Title: GS2 Glutamine synthetase in Solanum lycopersicum [A0A3Q7EI59]

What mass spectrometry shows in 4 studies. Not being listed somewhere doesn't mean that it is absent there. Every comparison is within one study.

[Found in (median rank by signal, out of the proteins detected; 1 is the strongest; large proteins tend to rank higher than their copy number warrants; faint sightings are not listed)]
- leaf | no. 540 of 2100 (1 study)
- stamen | no. 800 of 2100 (1 study)

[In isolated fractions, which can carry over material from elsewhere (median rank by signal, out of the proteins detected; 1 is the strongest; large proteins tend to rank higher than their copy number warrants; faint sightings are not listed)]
- leaf, apoplast | no. 74 of 520 (1 study)
- phloem exudate | no. 170 of 1900 (1 study)